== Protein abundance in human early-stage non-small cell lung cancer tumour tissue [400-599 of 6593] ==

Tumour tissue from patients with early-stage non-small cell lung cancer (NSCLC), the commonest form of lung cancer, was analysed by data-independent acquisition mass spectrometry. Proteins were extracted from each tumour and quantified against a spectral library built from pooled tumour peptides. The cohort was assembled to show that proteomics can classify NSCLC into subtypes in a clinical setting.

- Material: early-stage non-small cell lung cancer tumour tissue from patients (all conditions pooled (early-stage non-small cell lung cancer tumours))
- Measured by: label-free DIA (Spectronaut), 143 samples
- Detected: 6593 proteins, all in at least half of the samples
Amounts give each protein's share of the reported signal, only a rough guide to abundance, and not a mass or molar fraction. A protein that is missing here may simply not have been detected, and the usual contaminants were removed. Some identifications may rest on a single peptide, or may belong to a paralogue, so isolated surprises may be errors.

GRB2: 0.032%; RPL5: 0.032%; CAVIN1: 0.032%; GAA: 0.032%; EMILIN1: 0.032%; AKR1B1: 0.032%; PLD3: 0.032%; CFH: 0.032%; COPG1: 0.031%; NONO: 0.031%; RPS15A: 0.031%; BIN3: 0.031%.
MAP4: 0.031%; DLST: 0.031%; GPI: 0.031%; ATP6V1A: 0.031%; FAU: 0.031%; GALM: 0.031%; RRBP1: 0.03%; PTBP1: 0.03%; RPL14: 0.03%; CAPNS1: 0.03%; AMBP: 0.03%; RPS5: 0.03%.
TMX1: 0.03%; YBX1: 0.03%; PSMA7: 0.03%; SEPTIN9: 0.03%; EWSR1: 0.03%; AC135068.8: 0.03%; FIBP: 0.029%; H2AZ2/H2AZ1: 0.029%; PSMA5: 0.029%; ANXA3: 0.029%; H1-10: 0.029%; DARS1: 0.029%.
NACA: 0.029%; UQCRC2: 0.029%; LTF: 0.029%; HSD17B4: 0.029%; CCT2: 0.029%; ACAT1: 0.029%; PPP2R1A: 0.029%; SMG1: 0.029%; ARCN1: 0.029%; RAB2A: 0.029%; SYNCRIP: 0.029%; APRT: 0.029%.
SNRNP70: 0.028%; BUB3: 0.028%; MNDA: 0.028%; COPB1: 0.028%; RAC1: 0.028%; CRIP2: 0.028%; ANXA7: 0.028%; EZR: 0.028%; TMED10: 0.028%; SCARB2: 0.028%; EEF1B2: 0.028%; C1QC: 0.028%.
RPS17: 0.028%; GLRX3: 0.028%; SAMHD1: 0.028%; OGN: 0.027%; NAPA: 0.027%; FZD6: 0.027%, seen in 141 of 143; COL4A2: 0.027%; IARS2: 0.027%; CD44: 0.027%; PSMA6: 0.027%; USP34: 0.027%; KDM6A: 0.027%.
RPS4X: 0.027%; RPL36: 0.027%; RTCB: 0.027%; CTSZ: 0.027%; UGP2: 0.026%; EIF4A3: 0.026%; FDPS: 0.026%; RUVBL1: 0.026%; ILF3: 0.026%; IGSF3: 0.026%; LSM2: 0.026%; CTNNA1: 0.026%.
HNRNPH1: 0.026%; RAP1A: 0.026%; HMGB2: 0.026%; HLA-DRA: 0.026%; ZNF394: 0.026%; TMPO: 0.026%; APOA4: 0.026%; RAD23B: 0.026%; GSS: 0.026%; ITIH2: 0.025%; SRSF3: 0.025%; EIF3B: 0.025%.
PDCD6IP: 0.025%; ORM2: 0.025%; SDHA: 0.025%; ITGB2: 0.025%; PCBD1: 0.025%; PSMC2: 0.025%; EFEMP1: 0.025%; SEC22B: 0.025%; SERPINC1: 0.025%; GLOD4: 0.025%; RPL3: 0.025%; TPP1: 0.024%.
SSR4: 0.024%; ILF2: 0.024%; NAP1L1: 0.024%; MAOA: 0.024%; USO1: 0.024%; CD47: 0.024%; MYL12A/MYL12B: 0.024%; ACAA2: 0.024%; APOE: 0.024%; SUCLG2: 0.024%; TPSAB1/TPSB2: 0.024%; TAPBP: 0.024%.
CA2: 0.024%; AIFM1: 0.024%; FH: 0.024%; IGKV4-1: 0.024%; SSB: 0.024%; YARS1: 0.024%; TAGLN2: 0.024%; ADH1B: 0.023%; IMMT: 0.023%; SERPINF1: 0.023%; NIBAN2: 0.023%; ATP6V1B2: 0.023%.
CACYBP: 0.023%; ST6GALNAC2: 0.023%; RSU1: 0.023%; ACADVL: 0.023%; GLUD1: 0.023%; FLNB: 0.023%; HK1: 0.023%; IGHG3: 0.023%; NARS1: 0.023%; CBR1: 0.023%; ENOPH1: 0.023%; MGST3: 0.023%.
RHOG: 0.023%; HNRNPH3: 0.023%; NPM1: 0.023%; LRPPRC: 0.023%; ITIH4: 0.023%; LRRCC1: 0.023%; SOX3: 0.023%; FSCN1: 0.022%; PFKL: 0.022%; MAPK1: 0.022%; SPTBN1: 0.022%; PGM1: 0.022%.
RPL30: 0.022%; RBM14: 0.022%; SERPING1: 0.022%; RCN1: 0.022%; STT3A: 0.022%; GSTK1: 0.022%; COTL1: 0.022%; GLIPR2: 0.022%; PNP: 0.022%; ALDOC: 0.022%; HDLBP: 0.022%; GNB2: 0.022%.
PLG: 0.022%; MTHFD1: 0.022%; TMED9: 0.022%; LMNB2: 0.022%; CDC37: 0.022%; PCYOX1: 0.021%; ACLY: 0.021%; CTNND1: 0.021%; ELAVL1: 0.021%; OTUB1: 0.021%; LAMC1: 0.021%; SYPL1: 0.021%.
GC: 0.021%; RUVBL2: 0.021%; SERPINB9: 0.021%; MT-CO2: 0.021%; PSMB8: 0.021%; YWHAB: 0.021%; PSMB2: 0.021%; PGRMC1: 0.021%; ARPC1B: 0.021%; AP1B1: 0.021%; CPNE3: 0.021%; DPP3: 0.021%.
GFPT1: 0.021%; COX5A: 0.021%; PSMD12: 0.021%; PSMD1: 0.02%; GSR: 0.02%; DECR1: 0.02%; UGGT1: 0.02%; BCAP31: 0.02%.